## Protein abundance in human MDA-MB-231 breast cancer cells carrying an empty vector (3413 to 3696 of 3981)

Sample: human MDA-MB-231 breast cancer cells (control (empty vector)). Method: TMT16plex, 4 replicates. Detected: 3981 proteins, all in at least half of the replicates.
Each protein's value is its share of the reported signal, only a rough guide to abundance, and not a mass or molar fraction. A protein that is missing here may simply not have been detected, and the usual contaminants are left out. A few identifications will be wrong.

Rank,Symbol,Amount (ppm),Detected in
3413,RAB8A,5.5,4/4
3414,NOTCH2,5.5,4/4
3415,CBR3,5.5,4/4
3416,TAX1BP1,5.5,4/4
3417,FRA10AC1,5.5,4/4
3418,TGFB1,5.4,4/4
3419,LENG8,5.4,4/4
3420,RAB5B,5.4,4/4
3421,CASP7,5.4,4/4
3422,HARS2,5.4,4/4
3423,RPS6KA3,5.4,2/4
3424,SELENOF,5.4,4/4
3425,CHM,5.4,4/4
3426,ARL6IP4,5.4,4/4
3427,OXCT1,5.4,4/4
3428,MLPH,5.4,4/4
3429,UCKL1,5.4,4/4
3430,CRBN,5.4,4/4
3431,RNF149,5.3,4/4
3432,NUF2,5.3,4/4
3433,CHD2,5.3,4/4
3434,PKN1,5.3,4/4
3435,MCAT,5.3,4/4
3436,SEPTIN8,5.3,4/4
3437,ELP6,5.3,4/4
3438,EHBP1L1,5.3,4/4
3439,EIF4G3,5.3,4/4
3440,CCNK,5.3,4/4
3441,CTSZ,5.3,4/4
3442,ATG5,5.3,4/4
3443,ABI2,5.2,4/4
3444,STEEP1,5.2,4/4
3445,MAX,5.2,4/4
3446,TMF1,5.2,4/4
3447,AHR,5.2,4/4
3448,INTS9,5.2,4/4
3449,OSBPL11,5.2,4/4
3450,CTU1,5.2,4/4
3451,PRKACA,5.1,4/4
3452,ELOA,5.1,4/4
3453,TRMT1L,5.1,4/4
3454,CDK9,5.1,4/4
3455,PNISR,5.1,4/4
3456,VTI1A,5.1,4/4
3457,PRC1,5.1,4/4
3458,AKT3,5.1,4/4
3459,ACOT1,5.1,4/4
3460,COG5,5.1,4/4
3461,BUB1B,5.1,4/4
3462,MED19,5.1,4/4
3463,CHCHD2,5.1,4/4
3464,BABAM1,5,4/4
3465,GAK,5,4/4
3466,VPS37A,5,4/4
3467,TAF6,5,4/4
3468,COMMD9,5,4/4
3469,DHRS7B,5,4/4
3470,ARHGAP12,4.9,4/4
3471,SAMD9,4.9,4/4
3472,ZWINT,4.9,4/4
3473,DLGAP5,4.9,4/4
3474,PPM1A,4.9,4/4
3475,PCM1,4.9,4/4
3476,CHLSN,4.9,4/4
3477,MLKL,4.9,4/4
3478,NFATC2IP,4.9,4/4
3479,ADAM9,4.9,4/4
3480,AGPAT5,4.9,4/4
3481,AK3,4.8,4/4
3482,SLC39A14,4.8,4/4
3483,USP36,4.8,4/4
3484,TEX264,4.8,4/4
3485,TBK1,4.8,4/4
3486,MRPS18B,4.8,4/4
3487,RAB12,4.8,4/4
3488,CCDC22,4.8,4/4
3489,MIER1,4.8,4/4
3490,RAF1,4.8,4/4
3491,MRPL24,4.8,4/4
3492,CDYL,4.8,4/4
3493,STX6,4.8,4/4
3494,FOXA2,4.8,4/4
3495,NQO1,4.7,4/4
3496,RSRC2,4.7,4/4
3497,SMURF2,4.7,4/4
3498,NAV3,4.7,4/4
3499,LNPK,4.7,4/4
3500,KANK2,4.7,4/4
3501,FHL1,4.7,4/4
3502,CDC16,4.7,4/4
3503,CCDC137,4.7,4/4
3504,MCM3AP,4.7,4/4
3505,GGA2,4.7,4/4
3506,NKIRAS1,4.7,4/4
3507,FAM32A,4.7,4/4
3508,TCP11L1,4.7,4/4
3509,DDX19A,4.7,4/4
3510,SCAF8,4.6,4/4
3511,NTPCR,4.6,4/4
3512,MOCS3,4.6,4/4
3513,SHOC2,4.6,4/4
3514,PIP5K1A,4.6,4/4
3515,ABRAXAS2,4.6,4/4
3516,CDKN2AIPNL,4.6,4/4
3517,MRPS2,4.6,4/4
3518,PSMC3IP,4.6,4/4
3519,TRAPPC12,4.6,4/4
3520,ANK2,4.6,4/4
3521,PEX5,4.6,4/4
3522,BAG1,4.5,4/4
3523,MTFR1L,4.5,4/4
3524,ABT1,4.5,4/4
3525,LRSAM1,4.5,4/4
3526,COL4A1,4.5,4/4
3527,SUN2,4.5,4/4
3528,MORF4L2,4.5,4/4
3529,CWF19L1,4.5,4/4
3530,SLX9,4.5,4/4
3531,TLE3,4.5,4/4
3532,UBE4B,4.5,4/4
3533,TIA1,4.5,4/4
3534,COPS9,4.5,4/4
3535,DCTN6,4.5,4/4
3536,FAM107B,4.4,4/4
3537,UPF3B,4.4,4/4
3538,MED6,4.4,4/4
3539,FKBP8,4.4,4/4
3540,MRPS25,4.4,4/4
3541,RRAGC,4.3,4/4
3542,EPM2AIP1,4.3,4/4
3543,ATP5MK,4.3,4/4
3544,WIPI2,4.3,4/4
3545,MAPK3,4.3,4/4
3546,CREB1,4.3,4/4
3547,SERINC1,4.3,4/4
3548,SYNE1,4.2,4/4
3549,FYTTD1,4.2,4/4
3550,DDX51,4.2,4/4
3551,WARS2,4.2,4/4
3552,ALAD,4.2,4/4
3553,MTA3,4.2,4/4
3554,TXLNG,4.2,4/4
3555,TRMT2A,4.2,4/4
3556,PDIA5,4.2,4/4
3557,TCAF1,4.1,4/4
3558,KCTD10,4.1,4/4
3559,GPRASP2,4.1,4/4
3560,SETDB1,4.1,4/4
3561,RFTN1,4.1,4/4
3562,UBR1,4.1,4/4
3563,STXBP3,4,4/4
3564,ARMH3,4,4/4
3565,RNGTT,4,4/4
3566,CENPU,4,4/4
3567,ANKHD1,4,4/4
3568,MAP7D3,4,4/4
3569,TFPI,4,4/4
3570,CNOT2,4,4/4
3571,GOSR1,4,4/4
3572,RRP36,4,4/4
3573,NDUFA8,4,4/4
3574,LSR,3.9,4/4
3575,CEP85,3.9,4/4
3576,ITGA6,3.9,4/4
3577,CLP1,3.9,4/4
3578,MRM3,3.9,4/4
3579,FAM118B,3.9,4/4
3580,ASB6,3.9,4/4
3581,MEPCE,3.9,4/4
3582,GUF1,3.8,4/4
3583,FBP1,3.8,4/4
3584,PARN,3.8,4/4
3585,SLC12A4,3.8,4/4
3586,ORC4,3.8,4/4
3587,RBM45,3.8,4/4
3588,TAOK3,3.8,4/4
3589,CRABP2,3.8,4/4
3590,WDCP,3.8,4/4
3591,MYO1E,3.7,4/4
3592,CARS2,3.7,4/4
3593,NSMCE1,3.7,4/4
3594,ENDOD1,3.7,4/4
3595,RBM7,3.7,4/4
3596,COMMD7,3.7,4/4
3597,USP8,3.7,4/4
3598,TCF25,3.7,4/4
3599,SGTB,3.7,4/4
3600,HDAC3,3.7,4/4
3601,KHDC4,3.7,4/4
3602,PWWP2A,3.7,4/4
3603,MED15,3.7,4/4
3604,VPS36,3.6,4/4
3605,TLK2,3.6,4/4
3606,DERPC,3.6,4/4
3607,ENPP4,3.6,4/4
3608,CD81,3.6,4/4
3609,TTC19,3.6,4/4
3610,CMAS,3.6,4/4
3611,HIF1AN,3.6,4/4
3612,HSPA2,3.6,4/4
3613,CACUL1,3.6,4/4
3614,MFN1,3.5,4/4
3615,TRRAP,3.5,4/4
3616,ZGPAT,3.5,4/4
3617,UBE2E1,3.5,4/4
3618,ACTR1B,3.5,4/4
3619,PDF,3.5,4/4
3620,BLOC1S6,3.5,4/4
3621,MON1B,3.5,4/4
3622,MED18,3.5,4/4
3623,TOM1,3.5,4/4
3624,FHIP2A,3.5,4/4
3625,XRN1,3.5,4/4
3626,PTPN9,3.4,4/4
3627,LAMC1,3.4,4/4
3628,TDP2,3.4,4/4
3629,ITPR3,3.4,4/4
3630,AVL9,3.4,4/4
3631,METTL16,3.4,4/4
3632,VPS52,3.4,4/4
3633,UFSP2,3.4,4/4
3634,UIMC1,3.4,4/4
3635,TRIAP1,3.3,4/4
3636,MCL1,3.3,4/4
3637,ACSS3,3.3,4/4
3638,ABCC1,3.3,4/4
3639,ATP13A3,3.3,4/4
3640,ATP1A3,3.3,4/4
3641,GTSE1,3.3,4/4
3642,VPS13A,3.3,4/4
3643,PDCD2,3.3,4/4
3644,TANC1,3.3,4/4
3645,CDC42BPB,3.3,4/4
3646,SDE2,3.3,4/4
3647,RETSAT,3.3,4/4
3648,TONSL,3.2,4/4
3649,MLH1,3.2,4/4
3650,SEC14L2,3.2,4/4
3651,MOCOS,3.2,4/4
3652,UPF2,3.2,4/4
3653,MPG,3.2,4/4
3654,GALNT7,3.2,4/4
3655,NADK2,3.1,4/4
3656,ADNP,3.1,4/4
3657,LAMB3,3.1,4/4
3658,LMF2,3.1,4/4
3659,USP11,3.1,4/4
3660,KIF21A,3.1,4/4
3661,DVL2,3.1,4/4
3662,STRN4,3.1,4/4
3663,SLC35F2,3.1,4/4
3664,CCDC88A,3.1,4/4
3665,PDCD4,3.1,4/4
3666,PIGK,3.1,4/4
3667,CBX8,3.1,4/4
3668,CHTF18,3.1,4/4
3669,TIMM17A,3.1,4/4
3670,KIAA1217,3,4/4
3671,HERC2,3,4/4
3672,SPRYD4,3,4/4
3673,DYSF,3,4/4
3674,GOSR2,3,4/4
3675,RETREG3,3,4/4
3676,TBC1D23,3,4/4
3677,FN1,3,4/4
3678,TMEM11,3,4/4
3679,POLR2M,3,4/4
3680,CDCA2,2.9,4/4
3681,AKAP11,2.9,4/4
3682,FKBP15,2.9,4/4
3683,RCCD1,2.9,4/4
3684,AAMDC,2.9,4/4
3685,UBE2E3,2.9,4/4
3686,WWP2,2.9,4/4
3687,RNASEH2B,2.8,4/4
3688,FAM111B,2.8,4/4
3689,SRC,2.8,4/4
3690,JMJD1C,2.8,4/4
3691,KATNA1,2.8,4/4
3692,C14orf119,2.8,4/4
3693,LAGE3,2.8,4/4
3694,CIR1,2.8,4/4
3695,C1orf122,2.8,4/4
3696,GLIPR1,2.8,4/4